Rhodotorula toruloides RHTO_07954 (60S ribosomal protein l3) [M7WWX9]

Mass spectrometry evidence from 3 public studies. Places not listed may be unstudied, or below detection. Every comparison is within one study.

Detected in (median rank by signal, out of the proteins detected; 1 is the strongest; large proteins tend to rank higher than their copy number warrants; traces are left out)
- cultured cells	rank 29 of 2800 (3 studies, 11 to 61)

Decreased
- Rhodotorula toruloides cells grown on xylose in batch bioreactors; 120 h stationary phase vs 48 h exponential phase: 1.5x (n=3)
- Rhodotorula toruloides cells grown on xylose in batch bioreactors; adapted strain with 20 mmol/L H2O2 (171 h) vs parental strain without H2O2 (168 h), both in late stationary phase: 1.5x (n=3)